**Rhizobium favelukesii LPU83_2923, Secreted protein**

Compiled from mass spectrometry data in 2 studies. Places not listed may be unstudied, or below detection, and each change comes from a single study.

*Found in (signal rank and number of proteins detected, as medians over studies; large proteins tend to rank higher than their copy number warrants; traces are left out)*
cultured cells	#600 of 3300 (1 study)

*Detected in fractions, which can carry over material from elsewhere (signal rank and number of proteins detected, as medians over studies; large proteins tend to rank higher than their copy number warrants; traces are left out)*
cultured cells, culture medium	#230 of 1000 (1 study)
cultured cells, membranes	#540 of 2800 (1 study)